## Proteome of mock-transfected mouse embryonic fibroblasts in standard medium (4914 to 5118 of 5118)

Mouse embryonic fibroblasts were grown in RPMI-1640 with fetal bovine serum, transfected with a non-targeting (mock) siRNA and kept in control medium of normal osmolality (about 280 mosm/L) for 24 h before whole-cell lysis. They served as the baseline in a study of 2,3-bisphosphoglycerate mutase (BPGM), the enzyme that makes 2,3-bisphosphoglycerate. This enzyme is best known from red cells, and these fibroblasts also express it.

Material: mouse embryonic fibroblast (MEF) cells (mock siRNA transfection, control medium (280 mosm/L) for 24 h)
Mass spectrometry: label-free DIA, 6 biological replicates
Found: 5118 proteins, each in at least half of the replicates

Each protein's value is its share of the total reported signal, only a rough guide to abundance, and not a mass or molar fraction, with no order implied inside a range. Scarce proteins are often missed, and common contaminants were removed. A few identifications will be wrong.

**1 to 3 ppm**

| gene | protein |
| --- | --- |
| Adgrg1 | Adhesion G-protein coupled receptor G1 |
| Agpat2 | 1-acyl-sn-glycerol-3-phosphate acyltransferase beta |
| Amot | Angiomotin |
| Ankrd52 | Serine/threonine-protein phosphatase 6 regulatory ankyrin repeat subunit C |
| Ankrd54 | Ankyrin repeat domain-containing protein 54 |
| Apc | Adenomatous polyposis coli protein |
| Arl2bp | ADP-ribosylation factor-like protein 2-binding protein |
| Atg16l1 | Autophagy-related protein 16-1 |
| Avl9 | Late secretory pathway protein AVL9 homolog |
| Bcap29 | B-cell receptor-associated protein 29 |
| Bet1l | BET1-like protein |
| Bloc1s5 | Biogenesis of lysosome-related organelles complex 1 subunit 5 |
| C2cd5 | C2 domain-containing protein 5 |
| Ccdc91 | Coiled-coil domain-containing protein 91 |
| Ccdc9b | Coiled-coil domain-containing protein 9B |
| Cdca7l | Cell division cycle-associated 7-like protein |
| Cdk8 | Cyclin-dependent kinase 8 |
| Cdkal1 | Threonylcarbamoyladenosine tRNA methylthiotransferase |
| Cenph | Centromere protein H |
| Cenpi | Centromere protein I |
| Cenpu | Centromere protein U |
| Coil | Coilin |
| Commd5 | COMM domain-containing protein 5 |
| Ctdnep1 | CTD nuclear envelope phosphatase 1 |
| Dnajc25 | DnaJ homolog subfamily C member 25 |
| Eif4g3 | Eukaryotic translation initiation factor 4 gamma 3 |
| Elmo1 | Engulfment and cell motility protein 1 |
| Evl | Ena/VASP-like protein |
| Exosc3 | Exosome complex component RRP40 |
| Fadd | FAS-associated death domain protein |
| Fbxo11 | F-box only protein 11 |
| Flcn | Folliculin |
| Fmn1 | Formin-1 |
| Frmd6 | FERM domain-containing protein 6 |
| Gba2 | Non-lysosomal glucosylceramidase |
| Gbp3 | Guanylate-binding protein 3 |
| Ggcx | Vitamin K-dependent gamma-carboxylase |
| Gne | Bifunctional UDP-N-acetylglucosamine 2-epimerase/N-acetylmannosamine kinase |
| Golga4 | Golgin subfamily A member 4 |
| Gsta2/Gsta1 | Glutathione S-transferase A2 |
| Hook2 | Protein Hook homolog 2 |
| Hoxb9 | Homeobox protein Hox-B9 |
| Ift56 | Intraflagellar transport protein 56 |
| Ildr2 | Immunoglobulin-like domain-containing receptor 2 |
| Ino80 | Chromatin-remodeling ATPase INO80 |
| Irs1 | Insulin receptor substrate 1 |
| Jmjd1c | Probable JmjC domain-containing histone demethylation protein 2C |
| Kansl1 | KAT8 regulatory NSL complex subunit 1 |
| Kbtbd4 | Kelch repeat and BTB domain-containing protein 4 |
| Kgd4 | Alpha-ketoglutarate dehydrogenase component 4 |
| Kiaa0513 | Uncharacterized protein KIAA0513 |
| Klf4 | Krueppel-like factor 4 |
| Llgl2 | LLGL scribble cell polarity complex component 2 |
| Lrrc1 | Leucine-rich repeat-containing protein 1 |
| Manba | Beta-mannosidase |
| Mapk8ip3 | C-Jun-amino-terminal kinase-interacting protein 3 |
| Mbip | MAP3K12-binding inhibitory protein 1 |
| Med29 | Mediator of RNA polymerase II transcription subunit 29 |
| Mff | Mitochondrial fission factor |
| Mme | Neprilysin |
| Mocs1 | Molybdenum cofactor biosynthesis protein 1 |
| Mrpl33 | Large ribosomal subunit protein bL33m |
| Mtmr1 | Phosphatidylinositol-3-phosphate phosphatase MTMR1 |
| Myo7a | Unconventional myosin-VIIa |
| Nbea | Neurobeachin |
| Ncoa2 | Nuclear receptor coactivator 2 |
| Ndufs6 | NADH dehydrogenase [ubiquinone] iron-sulfur protein 6, mitochondrial |
| Npat | Protein NPAT |
| Nsd1 | Histone-lysine N-methyltransferase, H3 lysine-36 specific |
| Nuf2 | Kinetochore protein Nuf2 |
| Numbl | Numb-like protein |
| Papss2 | Bifunctional 3'-phosphoadenosine 5'-phosphosulfate synthase 2 |
| Parp10 | Protein mono-ADP-ribosyltransferase PARP10 |
| Pias4 | E3 SUMO-protein ligase PIAS4 |
| Polr2i | DNA-directed RNA polymerase II subunit RPB9 |
| Prepl | Prolyl endopeptidase-like |
| Prkab1 | 5'-AMP-activated protein kinase subunit beta-1 |
| Psmc3ip | Homologous-pairing protein 2 homolog |
| Pus10 | tRNA pseudouridine synthase Pus10 |
| Ralbp1 | RalA-binding protein 1 |
| Rchy1 | RING finger and CHY zinc finger domain-containing protein 1 |
| Reep3 | Receptor expression-enhancing protein 3 |
| Rell1 | RELT-like protein 1 |
| Resf1 | Retroelement silencing factor 1 |
| Rest | RE1-silencing transcription factor |
| Rilpl1 | RILP-like protein 1 |
| Rnf13 | E3 ubiquitin-protein ligase RNF13 |
| Rnf168 | E3 ubiquitin-protein ligase RNF168 |
| Rp2 | Protein XRP2 |
| Rpusd2 | Pseudouridylate synthase RPUSD2 |
| Rreb1 | Ras-responsive element-binding protein 1 |
| Rsbn1 | Lysine-specific demethylase 9 |
| Rxra | Retinoic acid receptor RXR-alpha |
| Selenoo | Protein adenylyltransferase SelO, mitochondrial |
| Sgo2a | Shugoshin 2A |
| Slc5a6 | Sodium-dependent multivitamin transporter |
| Sox4 | Transcription factor SOX-4 |
| Spg11 | Spatacsin |
| Strada | STE20-related kinase adapter protein alpha |
| Supt7l | STAGA complex 65 subunit gamma |
| Synrg | Synergin gamma |
| Taok2 | Serine/threonine-protein kinase TAO2 |
| Tbc1d13 | TBC1 domain family member 13 |
| Tdp1 | Tyrosyl-DNA phosphodiesterase 1 |
| Tex2 | Testis-expressed protein 2 |
| Thsd1 | Thrombospondin type-1 domain-containing protein 1 |
| Tmem131l | Transmembrane protein 131-like |
| Top3a | DNA topoisomerase 3-alpha |
| Topbp1 | DNA topoisomerase 2-binding protein 1 |
| Trappc12 | Trafficking protein particle complex subunit 12 |
| Troap | Tastin |
| Ttc28 | Tetratricopeptide repeat protein 28 |
| Usp33 | Ubiquitin carboxyl-terminal hydrolase 33 |
| Usp34 | Ubiquitin carboxyl-terminal hydrolase 34 |
| Vps26c | Vacuolar protein sorting-associated protein 26C |
| Wasf1 | Actin-binding protein WASF1 |
| Xpc | DNA repair protein complementing XP-C cells homolog |
| Zbtb45 | Zinc finger and BTB domain-containing protein 45 |
| Zfp62 | Zinc finger protein 62 |
| Zfyve26 | Zinc finger FYVE domain-containing protein 26 |
| Zmiz1 | Zinc finger MIZ domain-containing protein 1 |
| Znf48 | Zinc finger protein 48 |
| Znf668 | Zinc finger protein 668 |
| Zswim8 | Zinc finger SWIM domain-containing protein 8 |

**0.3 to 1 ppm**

| symbol | description |
| --- | --- |
| Adarb1 | Double-stranded RNA-specific editase 1 |
| Aftph | Aftiphilin |
| Agpat4 | 1-acyl-sn-glycerol-3-phosphate acyltransferase delta |
| Antxr2 | Anthrax toxin receptor 2 |
| Atg5 | Autophagy protein 5 |
| Bag5 | BAG family molecular chaperone regulator 5 |
| Bmper | BMP-binding endothelial regulator protein |
| Ccp110 | Centriolar coiled-coil protein of 110 kDa |
| Cep85 | Centrosomal protein of 85 kDa |
| Clspn | Claspin |
| Cop1 | E3 ubiquitin-protein ligase COP1 |
| Cpeb4 | Cytoplasmic polyadenylation element-binding protein 4 |
| Dcaf1 | DDB1- and CUL4-associated factor 1 |
| Dctd | Deoxycytidylate deaminase |
| Dtnb | Dystrobrevin beta |
| Dtnbp1 | Dysbindin |
| Fam117b | Protein FAM117B |
| Fbxo5 | F-box only protein 5 |
| Gabpb2 | GA-binding protein subunit beta-2 |
| Gcc1 | GRIP and coiled-coil domain-containing protein 1 |
| Hmg20b | SWI/SNF-related matrix-associated actin-dependent regulator of chromatin subfamily E member 1-related |
| Inpp5b | Type II inositol 1,4,5-trisphosphate 5-phosphatase |
| Iqcb1 | IQ calmodulin-binding motif-containing protein 1 |
| Jag1 | Protein jagged-1 |
| Klf3 | Krueppel-like factor 3 |
| Kmt5b | Histone-lysine N-methyltransferase KMT5B |
| Lpar2 | Lysophosphatidic acid receptor 2 |
| Mboat2 | Membrane-bound glycerophospholipid O-acyltransferase 2 |
| Mettl15 | 12S rRNA N(4)-cytidine methyltransferase METTL15 |
| Mga | MAX gene-associated protein |
| Mis18bp1 | Mis18-binding protein 1 |
| Mllt10 | Protein AF-10 |
| Mrps18c | Small ribosomal subunit protein bS18m |
| Ninj1 | Ninjurin-1 |
| Nsun6 | tRNA (cytosine(72)-C(5))-methyltransferase NSUN6 |
| Obi1 | ORC ubiquitin ligase 1 |
| Pde4dip | Myomegalin |
| Pdp1 | [Pyruvate dehydrogenase [acetyl-transferring]]-phosphatase 1, mitochondrial |
| Pja2 | E3 ubiquitin-protein ligase Praja-2 |
| Plekha7 | Pleckstrin homology domain-containing family A member 7 |
| Ppm1f | Protein phosphatase 1F |
| Pwwp3a | PWWP domain-containing DNA repair factor 3A |
| Rbm15b | Putative RNA-binding protein 15B |
| Rsrp1 | Arginine/serine-rich protein 1 |
| Rtel1 | Regulator of telomere elongation helicase 1 |
| Rtn1 | Reticulon-1 |
| Rufy1 | RUN and FYVE domain-containing protein 1 |
| Ski | Ski oncogene |
| Slc23a2 | Solute carrier family 23 member 2 |
| Sorbs1 | Sorbin and SH3 domain-containing protein 1 |
| Synm | Synemin |
| Tap1 | Antigen peptide transporter 1 |
| Tmem176a | Transmembrane protein 176A |
| Trappc9 | Trafficking protein particle complex subunit 9 |
| Ttc17 | Tetratricopeptide repeat protein 17 |
| Tubgcp5 | Gamma-tubulin complex component 5 |
| Uchl1 | Ubiquitin carboxyl-terminal hydrolase isozyme L1 |
| Usp54 | Ubiquitin carboxyl-terminal hydrolase 54 |
| Uvrag | UV radiation resistance-associated protein |
| Vangl2 | Vang-like protein 2 |
| Wdr90 | WD repeat-containing protein 90 |
| Zfpm2 | Zinc finger protein ZFPM2 |
| Zkscan1 | Zinc finger protein with KRAB and SCAN domains 1 |
| Znf24 | Zinc finger protein 24 |
| Znf532 | Zinc finger protein 532 |
| Znf583 | Zinc finger protein 583 |
| Znf652 | Zinc finger protein 652 |
| Znf787 | Zinc finger protein 787 |

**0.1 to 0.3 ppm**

| gene | name |
| --- | --- |
| Acad11 | Acyl-CoA dehydrogenase family member 11 |
| Cep162 | Centrosomal protein of 162 kDa |
| Evc2 | Limbin |
| Fbxo42 | F-box only protein 42 |
| Fem1aa | Protein fem-1 homolog A-A |
| Jmy | Junction-mediating and -regulatory protein |
| Pign | GPI ethanolamine phosphate transferase 1 |
| R3hcc1l | Coiled-coil domain-containing protein R3HCC1L |
| Sike1 | Suppressor of IKBKE 1 |
| Ubtd1 | Ubiquitin domain-containing protein 1 |
| Znf318 | Zinc finger protein 318 |

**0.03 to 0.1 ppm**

| symbol | protein name |
| --- | --- |
| Fnip1 | Folliculin-interacting protein 1 |
| Znf431 | Zinc finger protein 431 |